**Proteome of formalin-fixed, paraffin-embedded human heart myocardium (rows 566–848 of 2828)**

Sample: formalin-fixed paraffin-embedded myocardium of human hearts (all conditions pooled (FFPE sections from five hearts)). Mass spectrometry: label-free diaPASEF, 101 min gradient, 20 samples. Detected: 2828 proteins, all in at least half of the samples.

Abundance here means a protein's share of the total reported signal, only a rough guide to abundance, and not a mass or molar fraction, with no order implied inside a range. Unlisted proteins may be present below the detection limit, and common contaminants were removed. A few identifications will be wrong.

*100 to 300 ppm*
- ABAT, 4-aminobutyrate aminotransferase, mitochondrial [P80404]
- ACAD8, Isobutyryl-CoA dehydrogenase, mitochondrial [Q9UKU7]
- ACAD9, Complex I assembly factor ACAD9, mitochondrial [Q9H845]
- ACADSB, Short/branched chain specific acyl-CoA dehydrogenase, mitochondrial [P45954]
- ACOT9, Acyl-coenzyme A thioesterase 9, mitochondrial [Q9Y305]
- ACP1, Low molecular weight phosphotyrosine protein phosphatase [P24666]
- ACTR1A, Alpha-centractin [P61163]
- ACYP2, Acylphosphatase-2 [P14621]
- ADIPOQ, Adiponectin [Q15848]
- ADSL, Adenylosuccinate lyase [P30566]
- AGL, Glycogen debranching enzyme [P35573]
- AHCY, Adenosylhomocysteinase [P23526]
- AHSG, Alpha-2-HS-glycoprotein [P02765]
- ALAD, Delta-aminolevulinic acid dehydratase [P13716]
- ALDH1A1, Aldehyde dehydrogenase 1A1 [P00352]
- ANKRD1, Ankyrin repeat domain-containing protein 1 [Q15327]
- APOA4, Apolipoprotein A-IV [P06727]
- APOH, Beta-2-glycoprotein 1 [P02749]
- APOOL, MICOS complex subunit MIC27 [Q6UXV4]
- ARF4, ADP-ribosylation factor 4 [P18085]
- ARHGAP1, Rho GTPase-activating protein 1 [Q07960]
- ARL6IP5, PRA1 family protein 3 [O75915]
- ARPC2, Actin-related protein 2/3 complex subunit 2 [O15144]
- ARPC4, Actin-related protein 2/3 complex subunit 4 [P59998]
- ASS1, Argininosuccinate synthase [P00966]
- ATP1A2, Sodium/potassium-transporting ATPase subunit alpha-2 [P50993]
- ATP1A3, Sodium/potassium-transporting ATPase subunit alpha-3 [P13637]
- ATP5MJ, ATP synthase F(0) complex subunit j, mitochondrial [P56378]
- ATP5MK, ATP synthase F(0) complex subunit k, mitochondrial [Q96IX5]
- AZGP1, Zinc-alpha-2-glycoprotein [P25311]
- BANF1, Barrier-to-autointegration factor [O75531]
- BCAM, Basal cell adhesion molecule [P50895]
- BCAT2, Branched-chain-amino-acid aminotransferase, mitochondrial [O15382]
- BCS1L, Mitochondrial chaperone BCS1 [Q9Y276]
- BDH1, D-beta-hydroxybutyrate dehydrogenase, mitochondrial [Q02338]
- BGN, Biglycan [P21810]
- BSG, Basigin [P35613]
- BST2, Bone marrow stromal antigen 2 [Q10589]
- C4A, Complement C4-A [P0C0L4]
- CACNA2D1, Voltage-dependent calcium channel subunit alpha-2/delta-1 [P54289]
- CALR, Calreticulin [P27797]
- CAMK2D, Calcium/calmodulin-dependent protein kinase type II subunit delta [Q13557]
- CAP1, Adenylyl cyclase-associated protein 1 [Q01518]
- CAP2, Adenylyl cyclase-associated protein 2 [P40123]
- CAPN1, Calpain-1 catalytic subunit [P07384]
- CAPN2, Calpain-2 catalytic subunit [P17655]
- CAVIN2, Caveolae-associated protein 2 [O95810]
- CBR1, Carbonyl reductase [NADPH] 1 [P16152]
- CCT2, T-complex protein 1 subunit beta [P78371]
- CCT3, T-complex protein 1 subunit gamma [P49368]
- CCT4, T-complex protein 1 subunit delta [P50991]
- CCT5, T-complex protein 1 subunit epsilon [P48643]
- CCT6A, T-complex protein 1 subunit zeta [P40227]
- CD151, CD151 antigen [P48509]
- CD59, CD59 glycoprotein [P13987]
- CDC42, Cell division control protein 42 homolog [P60953]
- CLIC4, Chloride intracellular channel protein 4 [Q9Y696]
- CLU, Clusterin [P10909]
- COL8A1, Collagen alpha-1(VIII) chain [P27658]
- COQ3, Ubiquinone biosynthesis O-methyltransferase, mitochondrial [Q9NZJ6]
- COQ7, NADPH-dependent 3-demethoxyubiquinone 3-hydroxylase, mitochondrial [Q99807]
- COX7C, Cytochrome c oxidase subunit 7C, mitochondrial [P15954]
- CPA3, Mast cell carboxypeptidase A [P15088]
- CPNE1, Copine-1 [Q99829]
- CPT2, Carnitine O-palmitoyltransferase 2, mitochondrial [P23786]
- CRAT, Carnitine O-acetyltransferase [P43155]
- CTNNA1, Catenin alpha-1 [P35221]
- CYB5A, Cytochrome b5 [P00167]
- CYGB, Cytoglobin [Q8WWM9]
- DAG1, Dystroglycan 1 [Q14118]
- DBI, Acyl-CoA-binding protein [P07108]
- DDB1, DNA damage-binding protein 1 [Q16531]
- DDT, D-dopachrome decarboxylase [P30046]
- DGLUCY, D-glutamate cyclase, mitochondrial [Q7Z3D6]
- DHX9, ATP-dependent RNA helicase A [Q08211]
- DIABLO, Diablo IAP-binding mitochondrial protein [Q9NR28]
- DNAJC11, DnaJ homolog subfamily C member 11 [Q9NVH1]
- DTNA, Dystrobrevin alpha [Q9Y4J8]
- DUSP3, Dual specificity protein phosphatase 3 [P51452]
- DYNC1H1, Cytoplasmic dynein 1 heavy chain 1 [Q14204]
- ECHDC1, Ethylmalonyl-CoA decarboxylase [Q9NTX5]
- ECHDC2, Enoyl-CoA hydratase domain-containing protein 2, mitochondrial [Q86YB7]
- ECI2, Enoyl-CoA delta isomerase 2 [O75521]
- EEF1D, Elongation factor 1-delta [P29692]
- EHD4, EH domain-containing protein 4 [Q9H223]
- ELOC, Elongin-C [Q15369]
- EMILIN1, EMILIN-1 [Q9Y6C2]
- EPHX1, Epoxide hydrolase 1 [P07099]
- FECH, Ferrochelatase, mitochondrial [P22830]
- FERMT2, Fermitin family homolog 2 [Q96AC1]
- FKBP1A, Peptidyl-prolyl cis-trans isomerase FKBP1A [P62942]
- FKBP2, Peptidyl-prolyl cis-trans isomerase FKBP2 [P26885]
- FLNB, Filamin-B [O75369]
- GBE1, 1,4-alpha-glucan-branching enzyme [Q04446]
- GDI1, Rab GDP dissociation inhibitor alpha [P31150]
- GHITM, Growth hormone-inducible transmembrane protein [Q9H3K2]
- GK, Glycerol kinase [P32189]
- GNAI2, Guanine nucleotide-binding protein G(i) subunit alpha-2 [P04899]
- GNAS, Guanine nucleotide-binding protein G(s) subunit alpha isoforms short [P63092]
- GPX1, Glutathione peroxidase 1 [P07203]
- GRPEL1, GrpE protein homolog 1, mitochondrial [Q9HAV7]
- GSS, Glutathione synthetase [P48637]
- GSTK1, Glutathione S-transferase kappa 1 [Q9Y2Q3]
- GSTM2, Glutathione S-transferase Mu 2 [P28161]
- GSTT1, Glutathione S-transferase theta-1 [P30711]
- H1-5, Histone H1.5 [P16401]
- HDHD5, Haloacid dehalogenase-like hydrolase domain-containing 5 [Q9BXW7]
- HEBP2, Heme-binding protein 2 [Q9Y5Z4]
- HHATL, Protein-cysteine N-palmitoyltransferase HHAT-like protein [Q9HCP6]
- HINT1, Adenosine 5'-monophosphoramidase HINT1 [P49773]
- HLA-A, HLA class I histocompatibility antigen, A alpha chain [P04439]
- HMGB1, High mobility group protein B1 [P09429]
- HNRNPA1, Heterogeneous nuclear ribonucleoprotein A1 [P09651]
- HNRNPA3, Heterogeneous nuclear ribonucleoprotein A3 [P51991]
- HNRNPC, Heterogeneous nuclear ribonucleoproteins C1/C2 [P07910]
- HNRNPH1, Heterogeneous nuclear ribonucleoprotein H [P31943]
- HNRNPM, Heterogeneous nuclear ribonucleoprotein M [P52272]
- HPX, Hemopexin [P02790]
- HSD17B10, 3-hydroxyacyl-CoA dehydrogenase type-2 [Q99714]
- HSD17B4, Peroxisomal multifunctional enzyme type 2 [P51659]
- IARS2, Isoleucine--tRNA ligase, mitochondrial [Q9NSE4]
- IDH1, Isocitrate dehydrogenase [NADP] cytoplasmic [O75874]
- IMPA1, Inositol monophosphatase 1 [P29218]
- ISOC1, Isochorismatase domain-containing protein 1 [Q96CN7]
- ITGB1, Integrin beta-1 [P05556]
- ITGB6, Integrin beta-6 [P18564]
- KGD4, Alpha-ketoglutarate dehydrogenase component 4 [P82909]
- KPNB1, Importin subunit beta-1 [Q14974]
- LAMA4, Laminin subunit alpha-4 [Q16363]
- LANCL1, Glutathione S-transferase LANCL1 [O43813]
- LCP1, Plastin-2 [P13796]
- LDHD, Probable D-lactate dehydrogenase, mitochondrial [Q86WU2]
- LMAN1, Protein ERGIC-53 [P49257]
- LONP1, Lon protease homolog, mitochondrial [P36776]
- LYZ, Lysozyme C [P61626]
- MCCC1, Methylcrotonoyl-CoA carboxylase subunit alpha, mitochondrial [Q96RQ3]
- ME2, NAD-dependent malic enzyme, mitochondrial [P23368]
- MECR, Enoyl-[acyl-carrier-protein] reductase, mitochondrial [Q9BV79]
- MFAP4, Microfibril-associated glycoprotein 4 [P55083]
- MPC2, Mitochondrial pyruvate carrier 2 [O95563]
- MPO, Myeloperoxidase [P05164]
- MRPS27, Small ribosomal subunit protein mS27 [Q92552]
- MT-CO3, Cytochrome c oxidase subunit 3 [P00414]
- MTARC2, Mitochondrial amidoxime reducing component 2 [Q969Z3]
- MTX2, Metaxin-2 [O75431]
- MXRA7, Matrix-remodeling-associated protein 7 [P84157]
- MYH11, Myosin-11 [P35749]
- MYH14, Myosin-14 [Q7Z406]
- MYO1C, Unconventional myosin-Ic [O00159]
- NACA, Nascent polypeptide-associated complex subunit alpha, muscle-specific form [E9PAV3]
- NAP1L4, Nucleosome assembly protein 1-like 4 [Q99733]
- NCL, Nucleolin [P19338]
- NDUFA3, NADH dehydrogenase [ubiquinone] 1 alpha subcomplex subunit 3 [O95167]
- NDUFAB1, Acyl carrier protein, mitochondrial [O14561]
- NDUFB2, NADH dehydrogenase [ubiquinone] 1 beta subcomplex subunit 2, mitochondrial [O95178]
- NDUFS6, NADH dehydrogenase [ubiquinone] iron-sulfur protein 6, mitochondrial [O75380]
- NEXN, Nexilin [Q0ZGT2]
- NIPSNAP1, Protein NipSnap homolog 1 [Q9BPW8]
- NIT2, Omega-amidase NIT2 [Q9NQR4]
- NME1, Nucleoside diphosphate kinase A [P15531]
- NPEPPS, Puromycin-sensitive aminopeptidase [P55786]
- OCIAD1, OCIA domain-containing protein 1 [Q9NX40]
- OLA1, Obg-like ATPase 1 [Q9NTK5]
- OPA1, Dynamin-like GTPase OPA1, mitochondrial [O60313]
- ORM2, Alpha-1-acid glycoprotein 2 [P19652]
- OTUB1, Ubiquitin thioesterase OTUB1 [Q96FW1]
- PACSIN3, Protein kinase C and casein kinase substrate in neurons protein 3 [Q9UKS6]
- PCBD1, Pterin-4-alpha-carbinolamine dehydratase [P61457]
- PCCA, Propionyl-CoA carboxylase alpha chain, mitochondrial [P05165]
- PCCB, Propionyl-CoA carboxylase beta chain, mitochondrial [P05166]
- PCYOX1, Prenylcysteine oxidase 1 [Q9UHG3]
- PDCD6IP, Programmed cell death 6-interacting protein [Q8WUM4]
- PDK2, [Pyruvate dehydrogenase (acetyl-transferring)] kinase isozyme 2, mitochondrial [Q15119]
- PDLIM3, PDZ and LIM domain protein 3 [Q53GG5]
- PDXK, Pyridoxal kinase [O00764]
- PGK2, Phosphoglycerate kinase 2 [P07205]
- PGP, Glycerol-3-phosphate phosphatase [A6NDG6]
- PMPCA, Mitochondrial-processing peptidase subunit alpha [Q10713]
- PMPCB, Mitochondrial-processing peptidase subunit beta [O75439]
- POSTN, Periostin [Q15063]
- PPP1CB, Serine/threonine-protein phosphatase PP1-beta catalytic subunit [P62140]
- PPP2R1A, Serine/threonine-protein phosphatase 2A 65 kDa regulatory subunit A alpha isoform [P30153]
- PRELP, Prolargin [P51888]
- PRKAR2A, cAMP-dependent protein kinase type II-alpha regulatory subunit [P13861]
- PSMA1, Proteasome subunit alpha type-1 [P25786]
- PSMA3, Proteasome subunit alpha type-3 [P25788]
- PSMA4, Proteasome subunit alpha type-4 [P25789]
- PSMA7, Proteasome subunit alpha type-7 [O14818]
- PSMB3, Proteasome subunit beta type-3 [P49720]
- PSMB4, Proteasome subunit beta type-4 [P28070]
- PSMB7, Proteasome subunit beta type-7 [Q99436]
- PSMC3, 26S proteasome regulatory subunit 6A [P17980]
- PSMC4, 26S proteasome regulatory subunit 6B [P43686]
- PSMD3, 26S proteasome non-ATPase regulatory subunit 3 [O43242]
- PTGES2, Prostaglandin E synthase 2 [Q9H7Z7]
- PTGR1, Prostaglandin reductase 1 [Q14914]
- PTGR2, Prostaglandin reductase 2 [Q8N8N7]
- PURA, Transcriptional activator protein Pur-alpha [Q00577]
- QDPR, Dihydropteridine reductase [P09417]
- RAB11B, Ras-related protein Rab-11B [Q15907]
- RAB2A, Ras-related protein Rab-2A [P61019]
- RAB5B, Ras-related protein Rab-5B [P61020]
- RAC1, Ras-related C3 botulinum toxin substrate 1 [P63000]
- REEP5, Receptor expression-enhancing protein 5 [Q00765]
- REXO2, Oligoribonuclease, mitochondrial [Q9Y3B8]
- RHOA, Transforming protein RhoA [P61586]
- RPL10, Large ribosomal subunit protein uL16 [P27635]
- RPL11, Large ribosomal subunit protein uL5 [P62913]
- RPL12, Large ribosomal subunit protein uL11 [P30050]
- RPL13A, Large ribosomal subunit protein uL13 [P40429]
- RPL17, Large ribosomal subunit protein uL22 [P18621]
- RPL18A, Large ribosomal subunit protein eL20 [Q02543]
- RPL21, Large ribosomal subunit protein eL21 [P46778]
- RPL23, Large ribosomal subunit protein uL14 [P62829]
- RPL29, Large ribosomal subunit protein eL29 [P47914]
- RPL30, Large ribosomal subunit protein eL30 [P62888]
- RPL35, Large ribosomal subunit protein uL29 [P42766]
- RPL37A, Large ribosomal subunit protein eL43 [P61513]
- RPL38, Large ribosomal subunit protein eL38 [P63173]
- RPL3L, Ribosomal protein uL3-like [Q92901]
- RPL5, Large ribosomal subunit protein uL18 [P46777]
- RPLP0, Large ribosomal subunit protein uL10 [P05388]
- RPLP2, Large ribosomal subunit protein P2 [P05387]
- RPN1, Dolichyl-diphosphooligosaccharide--protein glycosyltransferase subunit 1 [P04843]
- RPS14, Small ribosomal subunit protein uS11 [P62263]
- RPS21, Small ribosomal subunit protein eS21 [P63220]
- RPS23, Small ribosomal subunit protein uS12 [P62266]
- RPS25, Small ribosomal subunit protein eS25 [P62851]
- RPS26, Small ribosomal subunit protein eS26 [P62854]
- RPS5, Small ribosomal subunit protein uS7 [P46782]
- RPS8, Small ribosomal subunit protein eS8 [P62241]
- RUVBL2, RuvB-like 2 [Q9Y230]
- RYR2, Ryanodine receptor 2 [Q92736]
- S100A11, Protein S100-A11 [P31949]
- S100A13, Protein S100-A13 [Q99584]
- S100A4, Protein S100-A4 [P26447]
- SCO1, Protein SCO1 homolog, mitochondrial [O75880]
- SCRN2, Secernin-2 [Q96FV2]
- SERPINB1, Leukocyte elastase inhibitor [P30740]
- SERPINC1, Antithrombin-III [P01008]
- SGCB, Beta-sarcoglycan [Q16585]
- SGCD, Delta-sarcoglycan [Q92629]
- SGCG, Gamma-sarcoglycan [Q13326]
- SIAE, Sialate O-acetylesterase [Q9HAT2]
- SIRT5, NAD-dependent protein deacylase sirtuin-5, mitochondrial [Q9NXA8]
- SNRPD2, Small nuclear ribonucleoprotein Sm D2 [P62316]
- SNRPD3, Small nuclear ribonucleoprotein Sm D3 [P62318]
- SNTA1, Alpha-1-syntrophin [Q13424]
- SOD3, Extracellular superoxide dismutase [Cu-Zn] [P08294]
- SPR, Sepiapterin reductase [P35270]
- SPTB, Spectrin beta chain, erythrocytic [P11277]
- SRSF1, Serine/arginine-rich splicing factor 1 [Q07955]
- SRSF2, Serine/arginine-rich splicing factor 2 [Q01130]
- SRSF6, Serine/arginine-rich splicing factor 6 [Q13247]
- ST13, Hsc70-interacting protein [P50502]
- STIP1, Stress-induced-phosphoprotein 1 [P31948]
- SUB1, Activated RNA polymerase II transcriptional coactivator p15 [P53999]
- SYNCRIP, Heterogeneous nuclear ribonucleoprotein Q [O60506]
- TARS1, Threonine--tRNA ligase 1, cytoplasmic [P26639]
- TBCA, Tubulin-specific chaperone A [O75347]
- TCP1, T-complex protein 1 subunit alpha [P17987]
- TFAM, Transcription factor A, mitochondrial [Q00059]
- THBS1, Thrombospondin-1 [P07996]
- TK2, Thymidine kinase 2, mitochondrial [O00142]
- TKT, Transketolase [P29401]
- TLN1, Talin-1 [Q9Y490]
- TMEM109, Voltage-gated monoatomic cation channel TMEM109 [Q9BVC6]
- TMEM126A, Transmembrane protein 126A [Q9H061]
- TMEM143, Transmembrane protein 143 [Q96AN5]
- TMLHE, Trimethyllysine dioxygenase, mitochondrial [Q9NVH6]
- TMSB4X, Thymosin beta-4 [P62328]
- TOM1L2, TOM1-like protein 2 [Q6ZVM7]
- TSN, Translin [Q15631]
- TSPO, Translocator protein [P30536]
- TST, Thiosulfate sulfurtransferase [Q16762]
- TTR, Transthyretin [P02766]
- TUBA8, Tubulin alpha-8 chain [Q9NY65]
- UBA1, Ubiquitin-like modifier-activating enzyme 1 [P22314]
- UBE2L3, Ubiquitin-conjugating enzyme E2 L3 [P68036]
- VBP1, Prefoldin subunit 3 [P61758]
- WARS1, Tryptophan--tRNA ligase, cytoplasmic [P23381]
- XPNPEP3, Xaa-Pro aminopeptidase 3 [Q9NQH7]
- YBX3, Y-box-binding protein 3 [P16989]